Lnpk (Endoplasmic reticulum junction formation protein lunapark), Mesocricetus auratus

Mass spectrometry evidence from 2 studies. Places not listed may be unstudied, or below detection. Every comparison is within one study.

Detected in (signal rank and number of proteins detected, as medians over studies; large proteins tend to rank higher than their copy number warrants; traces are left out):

- BHK-21 cells [#1300 of 7000 (1 study)]
- inferior colliculus [#1900 of 5000 (1 study)]

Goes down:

- 4 °C cold exposure vs 37 °C, in hamster BHK-21 fibroblast cells: 1.3x (n=4)